Title: Zymomonas mobilis ZMO0644 Flagellar motor switch protein FliN

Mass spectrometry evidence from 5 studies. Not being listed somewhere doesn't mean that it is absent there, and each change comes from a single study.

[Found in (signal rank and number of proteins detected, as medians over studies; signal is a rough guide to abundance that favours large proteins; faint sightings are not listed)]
- cultured cells  no. 920 of 1500 (5 studies, 790 to 980)

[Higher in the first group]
- sucrose-adapted growth vs glucose growth — extracellular fraction (culture supernatant) of Zymomonas mobilis ZM4 expressing Caulobacter crescentus glycosyl hydrolase GH3 — 1.7× (n=3)
- 0.8 M ethanol vs untreated minimal medium — Zymomonas mobilis ZM4 cultures grown anaerobically — 1.5× (n=3)